== CL 32:0_36:2 ==

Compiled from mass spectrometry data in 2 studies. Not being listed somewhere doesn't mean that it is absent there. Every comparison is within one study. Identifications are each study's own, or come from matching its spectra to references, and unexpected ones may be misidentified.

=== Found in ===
• cerebellum (Mus musculus)	2 studies
• medulla (Mus musculus)	2 studies
• midbrain (Mus musculus)	2 studies
• olfactory bulb (Mus musculus)	2 studies
• pons (Mus musculus)	2 studies
• cerebral cortex (Mus musculus)	1 study
• hippocampus (Mus musculus)	1 study
• hypothalamus (Mus musculus)	1 study
• thalamus (Mus musculus)	1 study
• basal ganglia (Mus musculus)	1 study

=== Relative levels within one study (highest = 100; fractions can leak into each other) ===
• Mus musculus: olfactory bulb 100, cerebellum 55, medulla 47, midbrain 32, down to cerebral cortex 2

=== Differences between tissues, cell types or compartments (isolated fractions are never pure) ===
• cerebellum vs cerebral cortex, in brain regions of 92-week-old wild-type C57BL/6N mice: 12x higher (n=16)